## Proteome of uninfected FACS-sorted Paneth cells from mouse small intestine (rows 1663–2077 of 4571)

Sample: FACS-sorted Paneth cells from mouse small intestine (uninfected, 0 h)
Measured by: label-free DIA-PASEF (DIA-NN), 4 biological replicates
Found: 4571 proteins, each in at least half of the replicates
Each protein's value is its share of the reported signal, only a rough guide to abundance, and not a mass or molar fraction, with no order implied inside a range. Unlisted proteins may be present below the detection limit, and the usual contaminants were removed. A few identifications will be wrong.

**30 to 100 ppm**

Abhd11
Abi1
Abr
Acad8
Acad9
Acbd5
Acss2
Adgre5
Adi1
Afdn
Ahcyl1
Akr1b7
Akr1b8
Aldh16a1
Aldh5a1
Alg8
Ankmy2
Ano10
Ap3m1
Appl2
Arfgap2
Arfgef1
Arih1
As3mt
Atad3a
Atf1
Atf7ip
Atg7
Atp6v1c1
Atp8b1
Atxn2
Babam1
Bag1
Baiap2l1
Baz2a
Bcas2
Bccip
Bcl2l13
Bcl2l14
Bles03
Bola1
Bphl
Bsdc1
Cant1
Cask
Casp3
Casp8
Cbr4
Ccdc127
Ccdc6
Ccl9
Cdc5l
Cdk1
Cdk9
Chchd2
Chlsn
Chmp2a
Ciao1
Cisd1
Ckap5
Clip1
Cnn3
Cnp
Cnpy3
Coa3
Cog2
Cog7
Cops2
Cops3
Cops5
Cops7b
Cpe
Cpne1
Cpox
Cpped1
Cpt2
Cryl1
Csad
Cst3
Ctnnbl1
Ctps1
Cul1
Cul4a
Cutc
Cwc15
Cyb5b
Cyfip1
Cyp51a1
Dcps
Dctn3
Dcun1d1
Ddi2
Ddx42
Dhx36
Diaph1
Dido1
Dio1
Dnajc7
Dnm1l
Dpp7
Dpy30
Dr1
Dus3l
Dync1li2
Ech1
Echdc1
Ecpas
Eea1
Efl1
Ehd4
Ei24
Eif2b2
Eif4ebp1
Emc1
Emc3
Emc7
Emc8
Eml2
Engase
Eny2
Epb41
Eps8l2
Erlec1
Ero1b
Esrp1
Exosc1
Faf1
Fam136a
Fam162a
Fam98a
Fcsk
Fermt1
Fkbp15
Fndc3b
Ftl1
Fuca1
Fut8
Gak
Gcdh
Gcnt3
Gdpgp1
Get3
Ggct
Gigyf2
Gipc2
Glg1
Glrx5
Gls
Gmfb
Gmpr2
Gna11
Gnb1
Gng5
Golt1b
Gopc
Gpx4
Grb2
Grk2
Gsn
Gtpbp4
Habp2
Hagh
Hbs1l
Hcfc1
Hdac2
Helz2
Hexb
Hip1r
Hmgcl
Hnrnpdl
Hsd17b8
Hspa13
Igf2bp2
Ilf2
Ilk
Iqgap2
Isoc1
Isyna1
Itga2
Ivns1abp
Jpt1
Kif11
Kif21a
Klc4
Kpna2
Kpna4
Kras
Lactb2
Lancl1
Leo1
Limk2
Llgl2
Lnpk
Lonp1
Lrpap1
Lrrc8d
Lsm12
Lsm14a
Lsm3
Lsm6
Lyn
Lyplal1
Mad2l1
Maea
Man1a2
Map2k1
Mavs
Mccc1
Mccc2
Mcm3
Mcm6
Mcmbp
Mdp1
Me2
Mecp2
Mettl16
Mgst3
Mindy1
Misp
Mob1b/Mob1a
Mospd1
Mpc1
Mrpl41
Mttp
Mtx2
Myef2
Myo5b
Naa35
Nadk2
Nae1
Nagk
Napg
Nasp
Naxe
Ncbp1
Ncbp2
Nceh1
Nck1
Nckap1
Ncln
Ndufa5
Ndufb1
Ndufb9
Ndufs6
Nedd4l
Nipsnap1
Nlrc4
Nop16
Nrdc
Nt5c3b
Nudt14
Nudt2
Nufip2
Nup155
Nup93
Nxf1
Ogfr
Osbpl2
Ostf1
Paip1
Pak1
Pdcd10
Pdcd6
Pecr
Pfdn6
Picalm
Pigk
Plaa
Pld1
Pld3
Plin3
Plrg1
Pmpcb
Pnn
Pold3
Polr2a
Polr2c
Ppcs
Ppil1
Ppm1g
Ppp1r12a
Ppp1r2
Ppp2ca
Ppp6c
Ppp6r1
Ppt1
Praf2
Prkag1
Prkar1a
Prpf31
Prps1
Prrc2c
Psmb10
Psmd5
Psme3
Psmf1
Ptpn11
Ptpn6
Ptrh2
Pym1
Q80WR5 (UPF0688 protein C1orf174 homolog)
Q91WE4 (UPF0729 protein C18orf32 homolog)
Rab33b
Rab4b
Rabac1
Rabggtb
Rad50
Rala
Ranbp3
Rfk
Rigi
Ripk1
Rock1
Rpa3
Rras2
S100a10
Sart3
Scamp3
Sccpdh
Scrib
Sdsl
Selenok
Septin11
Septin2
Setd3
Sf3a2
Sf3b6
Sgta
Sh3bgrl2
Sh3glb1
Sirt2
Skic2
Skic3
Slc25a10
Slc25a13
Slc7a1
Slc9a1
Smarca4
Smarcd2
Smarce1
Smu1
Snap23
Snrnp40
Snrpb/Snrpn
Snx12
Snx3
Src
Srsf4
Ssh3
Ssrp1
Stat1
Stat3
Stk3
Stk38l
Stxbp2
Sugt1
Suox
Supt5h
Supt6h
Syap1
Synj2bp
Sytl1
Taok3
Tax1bp3
Tbc1d15
Tbc1d9b
Tbcb
Tbcc
Tbcd
Tbk1
Tcerg1
Tcof1
Tdrd7
Tfam
Thada
Thumpd3
Timm10
Timm8b
Tmem41b
Tmx2
Tnks1bp1
Trappc3
Trmt112
Tsg101
Tspan13
Ttll12
U2surp
Uba2
Uba3
Uba6
Ubl5
Ubr4
Ubtf
Ubxn4
Ufd1
Ugt1a7
Ugt2a3
Umps
Usp47
Usp7
Vamp2
Vbp1
Vkorc1l1
Vps13c
Vps26a
Vps26b
Washc2
Wdr77
Yif1a
Yipf4
Ythdf2
Zc3h15
Zc3h18
Zdhhc13
Zw10